FABP4 – Adipocyte-type fatty acid-binding protein, Gallus gallus

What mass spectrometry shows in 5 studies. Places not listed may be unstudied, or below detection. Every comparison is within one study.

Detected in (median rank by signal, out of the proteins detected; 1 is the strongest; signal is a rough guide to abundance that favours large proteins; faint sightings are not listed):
- breast muscle | no. 140 of 400 (1 study)
- blood plasma | no. 240 of 660 (1 study)
- skeletal muscle | no. 330 of 1000 (1 study)

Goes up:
- chondrogenic micromass cultures from chicken embryonic limb bud chondroprogenitor cells; day 15 vs day 1 of chondrogenic culture: quantified only in Day 15 (n=3)

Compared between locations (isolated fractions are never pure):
- Gallus gallus embryo cells; migrasomes (collagen) vs cell body: 1.7-fold lower (n=3)
- Gallus gallus embryo cells; migrasomes (trypsin) vs cell body: 2.3-fold lower (n=2)